== Proteins co-purifying with HA-tagged RuvB-like helicase 2 from Trypanosoma brucei ==

HA-tagged RuvB-like helicase 2 (Tb927.4.2000) was immunoprecipitated from Trypanosoma brucei lysates and compared with anti-HA pull-downs from untagged cells. RuvB-like AAA+ ATPases are conserved subunits of the SWR1 and INO80 chromatin remodellers. SWR1 exchanges canonical histone H2A for the variant H2A.Z at transcription start sites. The study used this bait because the candidate trypanosome SWR1 ATPase could not be tagged.

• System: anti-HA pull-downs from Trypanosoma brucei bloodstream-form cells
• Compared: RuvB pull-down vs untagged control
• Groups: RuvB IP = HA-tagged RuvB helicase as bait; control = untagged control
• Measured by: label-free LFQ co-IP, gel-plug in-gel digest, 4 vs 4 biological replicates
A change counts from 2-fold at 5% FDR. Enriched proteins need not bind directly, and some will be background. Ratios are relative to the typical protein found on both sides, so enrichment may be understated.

Of 133 proteins tested, 16 were enriched.

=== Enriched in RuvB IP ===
• Tb927.4.2000 – ruvB-like DNA helicase, putative,ATP-dependent DNA helicase, putative: 320-fold
• Tb927.11.10730 – SNF2 DNA repair protein, putative,ATP-dependent helicase, putative,SNF2 family helicase, putative: 260-fold
• Tb927.4.1270 – ruvB-like DNA helicase, putative: 100-fold
• Tb927.9.5320 – nucleolar RNA binding protein, putative: 15-fold

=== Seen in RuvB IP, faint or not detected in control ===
• Tb927.4.980 – actin, putative: 4/4 replicates
• Tb927.7.4040 – hypothetical protein, conserved: 4/4 replicates
• Tb927.10.11690 – hypothetical protein, conserved: 4/4 replicates
• Tb927.10.2000 – actin-like protein, putative: 4/4 replicates
• Tb927.6.2570 – hypothetical protein, conserved: 4/4 replicates
• Tb927.8.600 – hypothetical protein, conserved: 4/4 replicates
• Tb927.3.3020 – actin-like protein, putative: 4/4 replicates
• Tb927.11.6290 – hypothetical protein, conserved: 4/4 replicates
• Tb927.11.16370 – hypothetical protein, conserved: 4/4 replicates
• Tb927.11.5830 – hypothetical protein, conserved: 4/4 replicates
• Tb927.10.170 – pseudouridine synthase, Cbf5p: 4/4 replicates
• Tb927.9.5190 – proliferative cell nuclear antigen (PCNA), putative: 4/4 replicates

Besides the bait itself, the most enriched proteins include the SNF2-family ATPase Tb927.11.10730, RuvB-like helicase 1, actin, and two actin-like proteins. Actin-related proteins are hallmark subunits of SWR1-type remodellers. Cbf5 and a nucleolar RNA-binding protein also co-purify, which fits the known role of RuvB-like helicases in assembling snoRNA–protein particles, so not every partner belongs to a remodelling complex.